Arabidopsis thaliana CSE (Caffeoylshikimate esterase)

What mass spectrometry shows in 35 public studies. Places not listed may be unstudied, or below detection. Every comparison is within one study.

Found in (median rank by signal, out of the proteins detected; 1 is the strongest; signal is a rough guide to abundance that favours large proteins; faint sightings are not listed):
• root — no. 790 of 5700 (6 studies, 340 to 1300)
• cell suspension culture — no. 890 of 4800 (1 study)
• cultured cells — no. 770 of 3500 (3 studies, 420 to 1600)
• seed — no. 1300 of 7800 (1 study)
• shoot — no. 1400 of 6000 (3 studies, 790 to 1600)
• dry seed — no. 1200 of 2800 (1 study)
• whole plant — no. 1700 of 4800 (4 studies, 1500 to 2600)
• rosette — no. 1700 of 4600 (2 studies, 1500 to 1900)
• seedling — no. 2000 of 4600 (14 studies, middle half 1600 to 2400)
• leaf — no. 2000 of 3500 (2 studies, 1500 to 2400)

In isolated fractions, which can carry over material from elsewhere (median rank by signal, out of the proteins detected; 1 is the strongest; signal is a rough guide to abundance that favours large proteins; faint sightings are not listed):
• cell suspension culture, soluble fraction — no. 1700 of 6000 (1 study)

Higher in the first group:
• proUBQ10::sfGFP-MfnG (OMY-producing) vs wild type [shoots of 14-day-old Arabidopsis thaliana seedlings grown on MS Gelzan plates]: 1.6-fold (n=3)
• nitrogen starvation vs control with nitrogen [Arabidopsis thaliana Col-0 plants]: 2.1-fold (n=4)
• nitrogen starvation vs control with nitrogen, in atg5 knockout [Arabidopsis thaliana plants]: 1.8-fold (n=4)
• nitrogen starvation vs control with nitrogen, in atg7 knockout [Arabidopsis thaliana plants]: 1.7-fold (n=4)
• nitrogen starvation vs control with nitrogen, in atg8 nine-gene mutant [Arabidopsis thaliana plants]: 1.7-fold (n=4)

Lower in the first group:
• 48 h white light vs 0 h (etiolated) [whole seedlings of Arabidopsis thaliana Col-0 grown 3 days in the dark]: 1.6-fold (n=3)
• 72 h white light vs 0 h (etiolated) [whole seedlings of Arabidopsis thaliana Col-0 grown 3 days in the dark]: 1.9-fold (n=3)
• 96 h white light vs 0 h (etiolated) [whole seedlings of Arabidopsis thaliana Col-0 grown 3 days in the dark]: 2.4-fold (n=3)

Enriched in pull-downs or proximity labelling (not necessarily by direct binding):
• GFP-FREE1 pull-down vs GFP alone [anti-GFP pull-downs from Arabidopsis thaliana seedlings]: quantified only in GFP-FREE1 (n=3)